# Whole-cell proteome of human MCF-7 breast cancer cells [1-333 of 4669]

MCF-7 is a luminal, oestrogen-receptor-positive human breast cancer cell line. Here wild-type cells and CRISPR knockouts of SCYL1 were metabolically labelled with SILAC, mixed, and their total protein was measured together. SCYL1 is a Golgi-associated pseudokinase involved in vesicle trafficking that is phosphorylated by mTORC1.

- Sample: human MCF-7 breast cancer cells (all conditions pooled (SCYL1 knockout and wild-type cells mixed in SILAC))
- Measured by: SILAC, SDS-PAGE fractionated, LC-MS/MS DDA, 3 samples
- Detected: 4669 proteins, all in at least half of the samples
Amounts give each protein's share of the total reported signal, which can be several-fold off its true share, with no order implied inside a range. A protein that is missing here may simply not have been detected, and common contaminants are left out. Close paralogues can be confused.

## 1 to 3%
- ACTG1, Actin, cytoplasmic 2
- AHNAK, Neuroblast differentiation-associated protein AHNAK
- EEF2, Elongation factor 2
- FASN, Fatty acid synthase
- FLNA, Filamin-A
- GAPDH, Glyceraldehyde-3-phosphate dehydrogenase
- HSP90AA1, Heat shock protein HSP 90-alpha
- HSP90AB1, Heat shock protein HSP 90-beta
- KRT18, Keratin, type I cytoskeletal 18
- KRT8, Keratin, type II cytoskeletal 8
- PLEC, Plectin

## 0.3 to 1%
- ALDOA, Fructose-bisphosphate aldolase A
- ATP5F1A, ATP synthase F(1) complex subunit alpha, mitochondrial
- ATP5F1B, ATP synthase F(1) complex subunit beta, mitochondrial
- CLTC, Clathrin heavy chain 1
- CTSD, Cathepsin D
- DYNC1H1, Cytoplasmic dynein 1 heavy chain 1
- EEF1A1/EEF1A1P5, Elongation factor 1-alpha 1
- ENO1, Alpha-enolase
- EPPK1, Epiplakin
- FLNB, Filamin-B
- G6PD, Glucose-6-phosphate 1-dehydrogenase
- GANAB, Neutral alpha-glucosidase AB
- GCN1, Stalled ribosome sensor GCN1
- HSP90B1, Endoplasmin
- HSPA1B/HSPA1A, Heat shock 70 kDa protein 1B
- HSPA5, Endoplasmic reticulum chaperone BiP
- HSPA8, Heat shock cognate 71 kDa protein
- HSPB1, Heat shock protein beta-1
- HSPD1, 60 kDa heat shock protein, mitochondrial
- HSPE1, 10 kDa heat shock protein, mitochondrial
- KRT19, Keratin, type I cytoskeletal 19
- LDHA, L-lactate dehydrogenase A chain
- LRPPRC, Leucine-rich PPR motif-containing protein, mitochondrial
- MYH9, Myosin-9
- NME1, Nucleoside diphosphate kinase A
- PKM, Pyruvate kinase PKM
- PPIA, Peptidyl-prolyl cis-trans isomerase A
- PPIB, Peptidyl-prolyl cis-trans isomerase B
- PRDX1, Peroxiredoxin-1
- PRKDC, DNA-dependent protein kinase catalytic subunit
- SLC25A6, ADP/ATP translocase 3
- SLC3A2, Amino acid transporter heavy chain SLC3A2
- TKT, Transketolase
- TUBA1C, Tubulin alpha-1C chain
- TUBB4B, Tubulin beta-4B chain
- VCP, Transitional endoplasmic reticulum ATPase
- YWHAZ, 14-3-3 protein zeta/delta

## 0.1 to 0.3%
- AARS1, Alanine--tRNA ligase, cytoplasmic
- ACLY, ATP-citrate synthase
- ACTN1, Alpha-actinin-1
- AGR2, Anterior gradient protein 2 homolog
- AHCY, Adenosylhomocysteinase
- ANXA2, Annexin A2
- ANXA5, Annexin A5
- APRT, Adenine phosphoribosyltransferase
- ARF1, ADP-ribosylation factor 1
- ATIC, Bifunctional purine biosynthesis protein ATIC
- ATP1A1, Sodium/potassium-transporting ATPase subunit alpha-1
- ATP5PO, ATP synthase peripheral stalk subunit OSCP, mitochondrial
- CAD, Multifunctional protein CAD
- CAND1, Cullin-associated NEDD8-dissociated protein 1
- CANX, Calnexin
- CCT2, T-complex protein 1 subunit beta
- CCT3, T-complex protein 1 subunit gamma
- CCT4, T-complex protein 1 subunit delta
- CCT5, T-complex protein 1 subunit epsilon
- CCT6A, T-complex protein 1 subunit zeta
- CCT7, T-complex protein 1 subunit eta
- CCT8, T-complex protein 1 subunit theta
- CFL1, Cofilin-1
- CKAP4, Cytoskeleton-associated protein 4
- COPA, Coatomer subunit alpha
- COPG1, Coatomer subunit gamma-1
- CS, Citrate synthase, mitochondrial
- CSE1L, Exportin-2
- DDX5, Probable ATP-dependent RNA helicase DDX5
- DHX9, ATP-dependent RNA helicase A
- DSP, Desmoplakin
- EEF1A2, Elongation factor 1-alpha 2
- EEF1D, Elongation factor 1-delta
- EEF1G, Elongation factor 1-gamma
- EIF3A, Eukaryotic translation initiation factor 3 subunit A
- EIF3B, Eukaryotic translation initiation factor 3 subunit B
- EIF4A1, Eukaryotic initiation factor 4A-I
- EIF4G1, Eukaryotic translation initiation factor 4 gamma 1
- EIF5A/EIF5AL1, Eukaryotic translation initiation factor 5A-1
- EPRS1, Bifunctional glutamate/proline--tRNA ligase
- ESYT1, Extended synaptotagmin-1
- FKBP4, Peptidyl-prolyl cis-trans isomerase FKBP4
- GDI2, Rab GDP dissociation inhibitor beta
- GPI, Glucose-6-phosphate isomerase
- GTF2I, General transcription factor II-I
- HK1, Hexokinase-1
- HNRNPK, Heterogeneous nuclear ribonucleoprotein K
- HNRNPM, Heterogeneous nuclear ribonucleoprotein M
- HNRNPU, Heterogeneous nuclear ribonucleoprotein U
- HSPA4, Heat shock 70 kDa protein 4
- HSPA9, Stress-70 protein, mitochondrial
- HSPH1, Heat shock protein 105 kDa
- HUWE1, E3 ubiquitin-protein ligase HUWE1
- HYOU1, Hypoxia up-regulated protein 1
- IARS1, Isoleucine--tRNA ligase, cytoplasmic
- IDH2, Isocitrate dehydrogenase [NADP], mitochondrial
- IQGAP1, Ras GTPase-activating-like protein IQGAP1
- KPNB1, Importin subunit beta-1
- MCM2, DNA replication licensing factor MCM2
- MCM4, DNA replication licensing factor MCM4
- MDH2, Malate dehydrogenase, mitochondrial
- MIF, Macrophage migration inhibitory factor
- MTHFD1, C-1-tetrahydrofolate synthase, cytoplasmic
- MYOF, Myoferlin
- NCL, Nucleolin
- NME2/NME2P1, Nucleoside diphosphate kinase B
- NPM1, Nucleophosmin
- P4HB, Protein disulfide-isomerase
- PABPC1/PABPC3, Polyadenylate-binding protein 1
- PDIA3, Protein disulfide-isomerase A3
- PDIA4, Protein disulfide-isomerase A4
- PFN1, Profilin-1
- PGAM1, Phosphoglycerate mutase 1
- PGK1, Phosphoglycerate kinase 1
- PHB1, Prohibitin 1
- PHB2, Prohibitin-2
- PITRM1, Presequence protease, mitochondrial
- PRDX2, Peroxiredoxin-2
- PRDX6, Peroxiredoxin-6
- PREX1, Phosphatidylinositol 3,4,5-trisphosphate-dependent Rac exchanger 1 protein
- PRKCSH, Glucosidase 2 subunit beta
- PRPF8, Pre-mRNA-processing-splicing factor 8
- PSMD2, 26S proteasome non-ATPase regulatory subunit 2
- RACK1, Small ribosomal subunit protein RACK1
- RAN, GTP-binding nuclear protein Ran
- RDX, Radixin
- RPL10A, Large ribosomal subunit protein uL1
- RPL13, Large ribosomal subunit protein eL13
- RPL18, Large ribosomal subunit protein eL18
- RPL23, Large ribosomal subunit protein uL14
- RPL27, Large ribosomal subunit protein eL27
- RPL3, Large ribosomal subunit protein uL3
- RPL4, Large ribosomal subunit protein uL4
- RPL5, Large ribosomal subunit protein uL18
- RPL6, Large ribosomal subunit protein eL6
- RPL7, Large ribosomal subunit protein uL30
- RPL7A, Large ribosomal subunit protein eL8
- RPLP2, Large ribosomal subunit protein P2
- RPN1, Dolichyl-diphosphooligosaccharide--protein glycosyltransferase subunit 1
- RPS10-NUDT3, Small ribosomal subunit protein eS10
- RPS11, Small ribosomal subunit protein uS17
- RPS12, Small ribosomal subunit protein eS12
- RPS13, Small ribosomal subunit protein uS15
- RPS15A, Small ribosomal subunit protein uS8
- RPS16, Small ribosomal subunit protein uS9
- RPS18, Small ribosomal subunit protein uS13
- RPS19, Small ribosomal subunit protein eS19
- RPS2, Small ribosomal subunit protein uS5
- RPS20, Small ribosomal subunit protein uS10
- RPS21, Small ribosomal subunit protein eS21
- RPS25, Small ribosomal subunit protein eS25
- RPS27, Small ribosomal subunit protein eS27
- RPS27A, Ubiquitin-ribosomal protein eS31 fusion protein
- RPS3, Small ribosomal subunit protein uS3
- RPS3A, Small ribosomal subunit protein eS1
- RPS4X, Small ribosomal subunit protein eS4, X isoform
- RPS5, Small ribosomal subunit protein uS7
- RPS7, Small ribosomal subunit protein eS7
- RPS8, Small ribosomal subunit protein eS8
- RPS9, Small ribosomal subunit protein uS4
- RPSA, Small ribosomal subunit protein uS2
- RRBP1, Ribosome-binding protein 1
- S100A10, Protein S100-A10
- S100A11, Protein S100-A11
- S100A16, Protein S100-A16
- SF3B3, Splicing factor 3B subunit 3
- SFPQ, Splicing factor, proline- and glutamine-rich
- SHMT2, Serine hydroxymethyltransferase, mitochondrial
- SLC25A3, Solute carrier family 25 member 3
- SLIRP, SRA stem-loop-interacting RNA-binding protein, mitochondrial
- SND1, Staphylococcal nuclease domain-containing protein 1
- SNRNP200, U5 small nuclear ribonucleoprotein 200 kDa helicase
- SPTAN1, Spectrin alpha chain, non-erythrocytic 1
- STIP1, Stress-induced-phosphoprotein 1
- TAGLN2, Transgelin-2
- TCP1, T-complex protein 1 subunit alpha
- TFRC, Transferrin receptor protein 1
- TPI1, Triosephosphate isomerase
- TPM4, Tropomyosin alpha-4 chain
- TRAP1, Heat shock protein 75 kDa, mitochondrial
- TRIM28, Transcription intermediary factor 1-beta
- TUFM, Elongation factor Tu, mitochondrial
- UBA1, Ubiquitin-like modifier-activating enzyme 1
- UGDH, UDP-glucose 6-dehydrogenase
- UPF1, Regulator of nonsense transcripts 1
- VARS1, Valine--tRNA ligase
- VDAC1, Non-selective voltage-gated ion channel VDAC1
- XRCC5, X-ray repair cross-complementing protein 5
- XRCC6, X-ray repair cross-complementing protein 6
- YWHAE, 14-3-3 protein epsilon

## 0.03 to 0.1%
- ACTA1/ACTC1/ACTG2/…, Actin, alpha skeletal muscle
- ACTN4, Alpha-actinin-4
- ALDH18A1, Delta-1-pyrroline-5-carboxylate synthase
- AP1B1, AP-1 complex subunit beta-1
- ARPC4, Actin-related protein 2/3 complex subunit 4
- ATP2A2, Sarcoplasmic/endoplasmic reticulum calcium ATPase 2
- ATP5MG, ATP synthase F(0) complex subunit g, mitochondrial
- BCAP31, B-cell receptor-associated protein 31
- CACYBP, Calcyclin-binding protein
- CALR, Calreticulin
- CKAP5, Cytoskeleton-associated protein 5
- COPB1, Coatomer subunit beta
- COPB2, Coatomer subunit beta'
- COX4I1, Cytochrome c oxidase subunit 4 isoform 1, mitochondrial
- COX5A, Cytochrome c oxidase subunit 5A, mitochondrial
- CPNE3, Copine-3
- CSDE1, Cold shock domain-containing protein E1
- CTNNA1, Catenin alpha-1
- CYCS, Cytochrome c
- DBI, Acyl-CoA-binding protein
- DDB1, DNA damage-binding protein 1
- DDX21, Nucleolar RNA helicase 2
- DSTN, Destrin
- DYNLL1, Dynein light chain 1, cytoplasmic
- ECHS1, Enoyl-CoA hydratase, mitochondrial
- ECPAS, Proteasome adapter and scaffold protein ECM29
- EIF3C/EIF3CL, Eukaryotic translation initiation factor 3 subunit C
- EIF4B, Eukaryotic translation initiation factor 4B
- ETFA, Electron transfer flavoprotein subunit alpha, mitochondrial
- ETFB, Electron transfer flavoprotein subunit beta
- FUBP1, Far upstream element-binding protein 1
- G3BP1, Ras GTPase-activating protein-binding protein 1
- GLUD1, Glutamate dehydrogenase 1, mitochondrial
- GOT2, Aspartate aminotransferase, mitochondrial
- H1-2, Histone H1.2
- H2AC20/H2AC18, Histone H2A type 2-C
- HADHA, Trifunctional enzyme subunit alpha, mitochondrial
- HDLBP, Vigilin
- HINT1, Adenosine 5'-monophosphoramidase HINT1
- HMGB1/HMGB1P1, High mobility group protein B1
- HSD17B10, 3-hydroxyacyl-CoA dehydrogenase type-2
- IARS2, Isoleucine--tRNA ligase, mitochondrial
- ILF3, Interleukin enhancer-binding factor 3
- IPO4, Importin-4
- KARS1, Lysine--tRNA ligase
- KHSRP, Far upstream element-binding protein 2
- KIF5B, Kinesin-1 heavy chain
- KTN1, Kinectin
- LGALS1, Galectin-1
- LGALS3, Galectin-3
- LMNA, Prelamin-A/C
- LRRC59, Leucine-rich repeat-containing protein 59
- MCM3, DNA replication licensing factor MCM3
- MCM5, DNA replication licensing factor MCM5
- MCM6, DNA replication licensing factor MCM6
- MCM7, DNA replication licensing factor MCM7
- MTCH2, Mitochondrial carrier homolog 2
- NOMO3/NOMO2, BOS complex subunit NOMO3
- NPEPPS, Puromycin-sensitive aminopeptidase
- OAT, Ornithine aminotransferase, mitochondrial
- PA2G4, Proliferation-associated protein 2G4
- PAICS, Bifunctional phosphoribosylaminoimidazole carboxylase/phosphoribosylaminoimidazole succinocarboxamide synthetase
- PARK7, Parkinson disease protein 7
- PARP1, Poly [ADP-ribose] polymerase 1
- PCBP2, Poly(rC)-binding protein 2
- PDCD6IP, Programmed cell death 6-interacting protein
- PDIA6, Protein disulfide-isomerase A6
- PEBP1, Phosphatidylethanolamine-binding protein 1
- PFKP, ATP-dependent 6-phosphofructokinase, platelet type
- PGD, 6-phosphogluconate dehydrogenase, decarboxylating
- PHGDH, D-3-phosphoglycerate dehydrogenase
- PPP2R1A, Serine/threonine-protein phosphatase 2A 65 kDa regulatory subunit A alpha isoform
- PRDX3, Thioredoxin-dependent peroxide reductase, mitochondrial
- PRDX5, Peroxiredoxin-5, mitochondrial
- PSMB1, Proteasome subunit beta type-1
- PSME1, Proteasome activator complex subunit 1
- PTBP1, Polypyrimidine tract-binding protein 1
- PTGES3, Prostaglandin E synthase 3
- PYGB, Glycogen phosphorylase, brain form
- RAB1A, Ras-related protein Rab-1A
- RAB7A, Ras-related protein Rab-7a
- RAC1, Ras-related C3 botulinum toxin substrate 1
- RPL10, Large ribosomal subunit protein uL16
- RPL11, Large ribosomal subunit protein uL5
- RPL12, Large ribosomal subunit protein uL11
- RPL13A, Large ribosomal subunit protein uL13
- RPL14, Large ribosomal subunit protein eL14
- RPL15, Large ribosomal subunit protein eL15
- RPL17, Large ribosomal subunit protein uL22
- RPL19, Large ribosomal subunit protein eL19
- RPL21, Large ribosomal subunit protein eL21
- RPL22, Large ribosomal subunit protein eL22
- RPL23A, Large ribosomal subunit protein uL23
- RPL24, Large ribosomal subunit protein eL24
- RPL26, Large ribosomal subunit protein uL24
- RPL27A, Large ribosomal subunit protein uL15
- RPL31, Large ribosomal subunit protein eL31
- RPL32, Large ribosomal subunit protein eL32
- RPL35, Large ribosomal subunit protein uL29
- RPL35A, Large ribosomal subunit protein eL33
- RPL36, Large ribosomal subunit protein eL36
- RPL38, Large ribosomal subunit protein eL38
- RPL8, Large ribosomal subunit protein uL2
- RPLP0/RPLP0P6, Large ribosomal subunit protein uL10
- RPS14, Small ribosomal subunit protein uS11
- RPS17, Small ribosomal subunit protein eS17
- RPS24, Small ribosomal subunit protein eS24
- RPS26/RPS26P11, Small ribosomal subunit protein eS26
- RPS28, Small ribosomal subunit protein eS28
- RPS29, Small ribosomal subunit protein uS14
- RPS6, Small ribosomal subunit protein eS6
- S100A13, Protein S100-A13
- S100A14, Protein S100-A14
- SEC31A, Protein transport protein Sec31A
- SERPINH1, Serpin H1
- SF3B1, Splicing factor 3B subunit 1
- SF3B2, Splicing factor 3B subunit 2
- SLC25A24, Mitochondrial adenyl nucleotide antiporter SLC25A24
- SPTBN2, Spectrin beta chain, non-erythrocytic 2
- SRRM2, Serine/arginine repetitive matrix protein 2
- SYNCRIP, Heterogeneous nuclear ribonucleoprotein Q
- TLN1, Talin-1
- TMED10, Transmembrane emp24 domain-containing protein 10
- TOP1, DNA topoisomerase 1
- TPD52L2, Tumor protein D54
- TPR, Nucleoprotein TPR
- TPT1, Translationally-controlled tumor protein
- TUBB, Tubulin beta chain
- TXN, Thioredoxin
- UBE2N/UBE2NL, Ubiquitin-conjugating enzyme E2 N
- UBE2V1, Ubiquitin-conjugating enzyme E2 variant 1
- UBR4, E3 ubiquitin-protein ligase UBR4
- VAPB, Vesicle-associated membrane protein-associated protein B/C
- VCL, Vinculin
- XPO1, Exportin-1

The simple epithelial keratins 8, 18 and 19 rank near the top, as expected for a luminal breast carcinoma line. Fatty acid synthase is the most abundant protein, which fits the strong lipogenic programme of MCF-7 cells. Because knockout and wild-type cells are combined, the ranking describes MCF-7 cells in general rather than either genotype.